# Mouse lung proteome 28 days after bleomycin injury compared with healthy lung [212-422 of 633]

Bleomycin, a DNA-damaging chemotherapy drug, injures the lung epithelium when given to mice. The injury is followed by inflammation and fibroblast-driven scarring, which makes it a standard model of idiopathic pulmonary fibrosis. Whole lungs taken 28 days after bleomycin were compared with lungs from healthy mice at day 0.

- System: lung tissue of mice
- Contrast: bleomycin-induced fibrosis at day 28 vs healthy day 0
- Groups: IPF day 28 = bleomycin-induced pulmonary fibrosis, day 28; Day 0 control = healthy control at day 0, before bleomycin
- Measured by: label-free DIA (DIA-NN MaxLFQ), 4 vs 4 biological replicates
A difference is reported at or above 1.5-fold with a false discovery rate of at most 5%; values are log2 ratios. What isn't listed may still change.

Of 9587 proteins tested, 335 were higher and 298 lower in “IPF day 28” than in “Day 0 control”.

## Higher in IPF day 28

| Gene | Name | Log2 fold change |
| --- | --- | --- |
| P3h1 | Prolyl 3-hydroxylase 1 | +1.1 |
| Serpina3m | Serine protease inhibitor A3M | +1.1 |
| Serpine2 | Glia-derived nexin | +1.1 |
| Ifi207 | Interferon activated gene 207 | +1.1 |
| Dkk3 | Dickkopf-related protein 3 | +1.1 |
| Pamr1 | Inactive serine protease PAMR1 | +1.1 |
| Ggta1 | N-acetyllactosaminide alpha-1,3-galactosyltransferase | +1.1 |
| Igkc | Immunoglobulin kappa constant | +1.1 |
| Myo5a | Unconventional myosin-Va | +1.1 |
| Vtn | Vitronectin | +1.1 |
| Ighv1-76 | Immunoglobulin heavy variable 1-76 | +1.1 |
| Naaa | N-acylethanolamine-hydrolyzing acid amidase | +1.1 |
| Cd109 | CD109 antigen | +1.1 |
| Ppic | Peptidyl-prolyl cis-trans isomerase C | +1.1 |
| Gatm | Glycine amidinotransferase, mitochondrial | +1.0 |
| Tcirg1 | V-type proton ATPase subunit a | +1.0 |
| Ctsb | Cathepsin B | +1.0 |
| Rcn3 | Reticulocalbin-3 | +1.0 |
| Akr1b8 | Aldose reductase-related protein 2 | +1.0 |
| Ighv1-42 | Immunoglobulin heavy variable V1-42 | +1.0 |
| Vill | Villin-like protein | +1.0 |
| Htra1 | Serine protease HTRA1 | +1.0 |
| Ctsz | Cathepsin Z | +1.0 |
| Cela2a | Chymotrypsin-like elastase family member 2A | +1.0 |
| Mfge8 | Lactadherin | +1.0 |
| Gla | Alpha-galactosidase A | +1.0 |
| Crp | C-reactive protein | +1.0 |
| Sulf1 | Extracellular sulfatase Sulf-1 | +1.0 |
| Bmp3 | Bone morphogenetic protein 3 | +1.0 |
| Kng1 | Kininogen-1 | +1.0 |
| Nckap1l | Nck-associated protein 1-like | +1.0 |
| Evi2b | Protein EVI2B | +1.0 |
| Tlr2 | Toll-like receptor 2 | +1.0 |
| Hexb | Beta-hexosaminidase subunit beta | +1.0 |
| Cmtm3 | CKLF-like MARVEL transmembrane domain-containing protein 3 | +1.0 |
| Ces1b | Carboxylic ester hydrolase | +1.0 |
| Ltbp3 | Latent-transforming growth factor beta-binding protein 3 | +1.0 |
| Gusb | Beta-glucuronidase | +1.0 |
| Parp3 | Protein mono-ADP-ribosyltransferase PARP3 | +1.0 |
| Nrcam | Neuronal cell adhesion molecule | +1.0 |
| Crtap | Cartilage-associated protein | +1.0 |
| Man2b1 | Lysosomal alpha-mannosidase | +1.0 |
| Colgalt1 | Procollagen galactosyltransferase 1 | +0.9 |
| Scpep1 | Retinoid-inducible serine carboxypeptidase | +0.9 |
| Efemp2 | EGF-containing fibulin-like extracellular matrix protein 2 | +0.9 |
| Irf5 | Interferon regulatory factor 5 | +0.9 |
| Acvr1 | Activin receptor type-1 | +0.9 |
| Slc49a4 | Solute carrier family 49 member 4 | +0.9 |
| C1qa | Complement C1q subcomponent subunit A | +0.9 |
| Daglb | Diacylglycerol lipase-beta | +0.9 |
| Acp2 | Lysosomal acid phosphatase | +0.9 |
| Lipa | Lysosomal acid lipase/cholesteryl ester hydrolase | +0.9 |
| Psap | Prosaposin | +0.9 |
| Abhd12 | Lysophosphatidylserine lipase ABHD12 | +0.9 |
| Fscn1 | Fascin | +0.9 |
| Sh3pxd2b | SH3 and PX domain-containing protein 2B | +0.9 |
| Spi1 | Transcription factor PU.1 | +0.9 |
| Dbn1 | Drebrin | +0.9 |
| Vcan | Versican core protein | +0.9 |
| Serpine1 | Plasminogen activator inhibitor 1 | +0.9 |
| Slc35f6 | Solute carrier family 35 member F6 | +0.9 |
| Otulinl | Inactive ubiquitin thioesterase OTULINL | +0.9 |
| Egfl7 | Epidermal growth factor-like protein 7 | +0.9 |
| Cd48 | CD48 antigen | +0.9 |
| Slc7a5 | Large neutral amino acids transporter small subunit 1 | +0.9 |
| Pde1b | Dual specificity calcium/calmodulin-dependent 3',5'-cyclic nucleotide phosphodiesterase 1B | +0.9 |
| Ror1 | Inactive tyrosine-protein kinase transmembrane receptor ROR1 | +0.9 |
| Orm1 | Alpha-1-acid glycoprotein 1 | +0.9 |
| Ccl21a/Ccl21b/Ccl21c | C-C motif chemokine 21a | +0.9 |
| Slc39a11 | Zinc transporter ZIP11 | +0.9 |
| Dclk1 | Serine/threonine-protein kinase DCLK1 | +0.9 |
| Mapk11 | Mitogen-activated protein kinase 11 | +0.9 |
| Fzd1 | Frizzled-1 | +0.9 |
| Col4a2 | Collagen alpha-2(IV) chain | +0.9 |
| Myo1f | Unconventional myosin-If | +0.9 |
| Olfml3 | Olfactomedin-like protein 3 | +0.9 |
| Lamc3 | Laminin subunit gamma-3 | +0.9 |
| Mrc1 | Macrophage mannose receptor 1 | +0.9 |
| Ppt1 | Palmitoyl-protein thioesterase 1 | +0.8 |
| Znf330 | Zinc finger protein 330 | +0.8 |
| P4ha2 | Prolyl 4-hydroxylase subunit alpha-2 | +0.8 |
| Cln5 | Bis(monoacylglycero)phosphate synthase CLN5 | +0.8 |
| Ubn1 | Ubinuclein-1 | +0.8 |
| Aldoc | Fructose-bisphosphate aldolase C | +0.8 |
| Lgals3bp | Galectin-3-binding protein | +0.8 |
| Agt | Angiotensinogen | +0.8 |
| H2-Eb1 | H-2 class II histocompatibility antigen, E-B beta chain | +0.8 |
| Mgl2 | Macrophage galactose N-acetyl-galactosamine specific lectin 2 | +0.8 |
| Fetub | Fetuin-B | +0.8 |
| Npc2 | NPC intracellular cholesterol transporter 2 | +0.8 |
| Scamp5 | Secretory carrier-associated membrane protein 5 | +0.8 |
| P2rx4 | P2X purinoceptor 4 | +0.8 |
| Cyth4 | Cytohesin-4 | +0.8 |
| Cotl1 | Coactosin-like protein | +0.8 |
| Pla2g15 | Lysosomal phospholipase A and acyltransferase | +0.8 |
| Adamts1 | A disintegrin and metalloproteinase with thrombospondin motifs 1 | +0.8 |
| Tmed1 | Transmembrane emp24 domain-containing protein 1 | +0.8 |
| Mrc2 | C-type mannose receptor 2 | +0.8 |
| Snx7 | Sorting nexin-7 | +0.8 |
| Foxp4 | Forkhead box protein P4 | +0.8 |
| Unc93b1 | Protein unc-93 homolog B1 | +0.8 |
| Scarb2 | Lysosome membrane protein 2 | +0.8 |
| Neu1 | Sialidase-1 | +0.8 |
| Sdk1 | Protein sidekick-1 | +0.8 |
| Ckap4 | Cytoskeleton-associated protein 4 | +0.8 |

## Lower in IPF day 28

| Gene | Description | Log2 fold change |
| --- | --- | --- |
| Dpep1 | Dipeptidase 1 | -0.9 |
| Pon1 | Serum paraoxonase/arylesterase 1 | -0.9 |
| Gja5 | Gap junction alpha-5 protein | -0.9 |
| Ccdc68 | Coiled-coil domain-containing protein 68 | -0.9 |
| Gipc3 | PDZ domain-containing protein GIPC3 | -0.9 |
| Synm | Synemin | -0.9 |
| Q91Z58 | Uncharacterized protein C6orf132 homolog | -0.9 |
| Cyth3 | Cytohesin-3 | -0.9 |
| Tnfrsf14 | Tumor necrosis factor receptor superfamily member 14 | -0.9 |
| Lao1 | Amine oxidase | -0.9 |
| Kyat3 | Kynurenine--oxoglutarate transaminase 3 | -0.9 |
| Hbb-bs | Beta-globin | -0.9 |
| Prdx6 | Peroxiredoxin-6 | -0.9 |
| Hba-a1 | Alpha globin 1 | -0.9 |
| Stx11 | Syntaxin-11 | -0.9 |
| Slamf1 | Signaling lymphocytic activation molecule | -0.9 |
| Gng2 | Guanine nucleotide-binding protein G(I)/G(S)/G(O) subunit gamma-2 | -0.9 |
| Yod1 | Ubiquitin thioesterase OTU1 | -0.9 |
| Ehd1 | EH domain-containing protein 1 | -0.8 |
| Tns2 | Tensin-2 | -0.8 |
| Dhrs11 | Dehydrogenase/reductase SDR family member 11 | -0.8 |
| Plekha7 | Pleckstrin homology domain-containing family A member 7 | -0.8 |
| Gstm2 | Glutathione S-transferase Mu 2 | -0.8 |
| Efnb1 | Ephrin-B1 | -0.8 |
| Phactr1 | Phosphatase and actin regulator 1 | -0.8 |
| Aldh1a1 | Aldehyde dehydrogenase 1A1 | -0.8 |
| Fahd2a | Oxaloacetate tautomerase Fahd2a, mitochondrial | -0.8 |
| Eng | Endoglin | -0.8 |
| Ehd4 | EH domain-containing protein 4 | -0.8 |
| Myzap | Myocardial zonula adherens protein | -0.8 |
| Tmem47 | Transmembrane protein 47 | -0.8 |
| Pgm5 | Phosphoglucomutase-like protein 5 | -0.8 |
| Clec14a | C-type lectin domain family 14 member A | -0.8 |
| Tmod1 | Tropomodulin-1 | -0.8 |
| Plpp3 | Phospholipid phosphatase 3 | -0.8 |
| Cav2 | Caveolin-2 | -0.8 |
| Cisd1 | CDGSH iron-sulfur domain-containing protein 1 | -0.8 |
| Tnik | Traf2 and NCK-interacting protein kinase | -0.8 |
| Ece1 | Endothelin-converting enzyme 1 | -0.8 |
| Reps2 | RalBP1-associated Eps domain-containing protein 2 | -0.8 |
| Adcy5 | Adenylate cyclase type 5 | -0.8 |
| Ctdsp1 | Carboxy-terminal domain RNA polymerase II polypeptide A small phosphatase 1 | -0.8 |
| Clic5 | Chloride intracellular channel protein 5 | -0.8 |
| Apoc1 | Apolipoprotein C-I | -0.8 |
| Ces1e | Carboxylesterase 1E | -0.8 |
| Fmo2 | Dimethylaniline monooxygenase [N-oxide-forming] 2 | -0.8 |
| Dynll2 | Dynein light chain 2, cytoplasmic | -0.8 |
| Aox2 | Aldehyde oxidase 2 | -0.8 |
| Aox3 | Aldehyde oxidase 3 | -0.8 |
| Slc14a1 | Urea transporter 1 | -0.8 |
| Cyp2d22 | Cytochrome P450 | -0.8 |
| Coq10a | Coenzyme Q10A | -0.8 |
| Selp | P-selectin | -0.8 |
| Echdc3 | Enoyl-CoA hydratase domain-containing protein 3, mitochondrial | -0.8 |
| Ppp1r9a | Protein phosphatase 1, regulatory subunit 9A | -0.8 |
| Gnaq | Guanine nucleotide-binding protein G(q) subunit alpha | -0.8 |
| Acss1 | Acetyl-coenzyme A synthetase 2-like, mitochondrial | -0.8 |
| Lrrc1 | Leucine-rich repeat-containing protein 1 | -0.8 |
| Tubb4a | Tubulin beta-4A chain | -0.8 |
| Arhgef26 | Rho guanine nucleotide exchange factor (GEF) 26 | -0.8 |
| Cav1 | Caveolin-1 | -0.8 |
| Itgb3 | Integrin beta-3 | -0.8 |
| Crip2 | Cysteine-rich protein 2 | -0.8 |
| Aldh6a1 | Methylmalonate-semialdehyde/malonate-semialdehyde dehydrogenase [acylating], mitochondrial | -0.8 |
| Flrt3 | Leucine-rich repeat transmembrane protein FLRT3 | -0.8 |
| Patj | InaD-like protein | -0.8 |
| Pde3a | cGMP-inhibited 3',5'-cyclic phosphodiesterase 3A | -0.8 |
| Gpihbp1 | Glycosylphosphatidylinositol-anchored high density lipoprotein-binding protein 1 | -0.8 |
| Aass | Alpha-aminoadipic semialdehyde synthase, mitochondrial | -0.8 |
| Thbd | Thrombomodulin | -0.7 |
| Ears2 | Nondiscriminating glutamyl-tRNA synthetase EARS2, mitochondrial | -0.7 |
| Cars2 | Probable cysteine--tRNA ligase, mitochondrial | -0.7 |
| Rnf39 | Ring finger protein 39 | -0.7 |
| Rps6ka1 | Ribosomal protein S6 kinase alpha-1 | -0.7 |
| Sec14l4 | SEC14-like protein 4 | -0.7 |
| Mettl7a1 | Methyltransferase like 7A1 | -0.7 |
| Kgd4 | Alpha-ketoglutarate dehydrogenase component 4 | -0.7 |
| Pccb | Propionyl-CoA carboxylase beta chain, mitochondrial | -0.7 |
| Amt | Aminomethyltransferase, mitochondrial | -0.7 |
| Slc6a14 | Sodium- and chloride-dependent neutral and basic amino acid transporter B(0+) | -0.7 |
| Tamalin | General receptor for phosphoinositides 1-associated scaffold protein | -0.7 |
| Parvb | Beta-parvin | -0.7 |
| Aldh2 | Aldehyde dehydrogenase, mitochondrial | -0.7 |
| Colgalt2 | Procollagen galactosyltransferase 2 | -0.7 |
| Pard3b | Partitioning defective 3 homolog B | -0.7 |
| Eci1 | Enoyl-CoA delta isomerase 1, mitochondrial | -0.7 |
| Ca1 | Carbonic anhydrase 1 | -0.7 |
| Rasal2 | RAS protein activator like 2 | -0.7 |
| Shank3 | SH3 and multiple ankyrin repeat domains protein 3 | -0.7 |
| Dock4 | Dedicator of cytokinesis protein 4 | -0.7 |
| Abca8b | ABC-type organic anion transporter ABCA8B | -0.7 |
| Cebpzos | Protein CEBPZOS | -0.7 |
| Tek | Angiopoietin-1 receptor | -0.7 |
| Clec4f | C-type lectin domain family 4 member F | -0.7 |
| Dpp4 | Dipeptidyl peptidase 4 | -0.7 |
| Npr1 | Atrial natriuretic peptide receptor 1 | -0.7 |
| Ablim3 | Actin-binding LIM protein 3 | -0.7 |
| Ubap1 | Ubiquitin-associated protein 1 | -0.7 |
| Slc6a2 | Sodium-dependent noradrenaline transporter | -0.7 |
| Pgrmc1 | Membrane-associated progesterone receptor component 1 | -0.7 |
| Jup | Junction plakoglobin | -0.7 |
| Dsp | Desmoplakin | -0.7 |
| Lyn | Tyrosine-protein kinase Lyn | -0.7 |
| Sorbs3 | Vinexin | -0.7 |
| Mavs | Mitochondrial antiviral-signaling protein | -0.7 |
| Art3 | Ecto-ADP-ribosyltransferase 3 | -0.7 |